== rstA, Transcriptional regulatory protein RstA, Escherichia coli ==

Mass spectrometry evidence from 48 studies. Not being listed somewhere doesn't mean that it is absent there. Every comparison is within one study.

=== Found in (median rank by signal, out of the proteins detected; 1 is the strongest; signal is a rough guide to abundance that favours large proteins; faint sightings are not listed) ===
* cultured cells [#990 of 1900 (43 studies, middle half 760 to 1200)]
* biofilm [#1100 of 2100 (2 studies, 1100 to 1200)]
* cultured cells (Escherichia coli with Escherichia phage hildybeyeler) [#1400 of 2400 (1 study)]

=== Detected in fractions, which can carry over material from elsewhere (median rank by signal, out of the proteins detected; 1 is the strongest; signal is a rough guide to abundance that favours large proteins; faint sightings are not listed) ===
* cultured cells, protein aggregates [#530 of 2400 (1 study)]
* cultured cells, insoluble fraction [#630 of 2200 (1 study)]
* cultured cells, soluble fraction [#630 of 2100 (1 study)]

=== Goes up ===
* Escherichia coli MG1655 cells grown in LB | dnaKJ deletion vs wild type | 1.6x (n=2)
* Escherichia coli MG1655 cells grown in LB | dnaKJ and lon deletion vs wild type | 2.2x (n=2)
* Escherichia coli K-12 cells growing in LB | 90 min outgrowth vs stationary phase (0 min) | 2.1x (n=2)
* Escherichia coli K-12 MG1655 cells grown in Gutnick minimal medium and nitrogen-starved for 24 h | hfq deletion vs wild type | 1.6x (n=3)
* Escherichia coli BW25113 cells grown anaerobically in LB with nitrate | tusA deletion vs wild type | 2.4x (n=3)
* Escherichia coli BW25113 cells grown anaerobically in LB with nitrate | mnmA deletion vs wild type | 1.7x (n=3)

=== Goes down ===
* Escherichia coli K-12 cells | editing-deficient IleRS vs wild-type IleRS, both with clpB deletion and valine added | 3.4x (n=4)
* Escherichia coli K-12 cells | editing-deficient IleRS vs wild-type IleRS, both with clpB deletion and norvaline added | 3.8x (n=4)
* Escherichia coli K-12 cells | valine added vs no addition, editing-deficient IleRS with clpB deletion | 3.2x (n=4)
* Escherichia coli K-12 cells | norvaline added vs no addition, editing-deficient IleRS with clpB deletion | 3.5x (n=4); this study has 2 more such comparisons
* Escherichia coli BW25113 total proteome | combined ettA, uup, yheS and ybiT deletion vs wild type | 1.8x (n=2)
* Escherichia coli BW25113 cells grown anaerobically in LB with nitrate | 2,2'-dipyridyl (iron chelation) vs no chelator, in tusA deletion | 1.5x (n=3)
* engineered formatotrophic Escherichia coli K4 strains carrying the mevalonate pathway plasmid | K4M* strain vs K4e parental strain, during mevalonate production | 1.7x (n=4)
* engineered formatotrophic Escherichia coli K4 strains carrying the mevalonate pathway plasmid | evolved K4Me2 vs K4e parental strain, during mevalonate production | 4.3x (n=4)
* engineered formatotrophic Escherichia coli K4 strains | K4M* strain vs K4e parental strain | 3.1x (n=3)

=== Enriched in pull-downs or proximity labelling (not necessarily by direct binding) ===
* anti-FLAG pull-downs from Escherichia coli K12 lysate with TEV elution | RpoB-SPA pull-down vs untagged K12 mock pull-down | 2.1x (n=3, technical repeats)
* soluble lysate of Escherichia coli on Ni-NTA columns | Resc4 pull-down vs column without bait | 4.2x (n=2)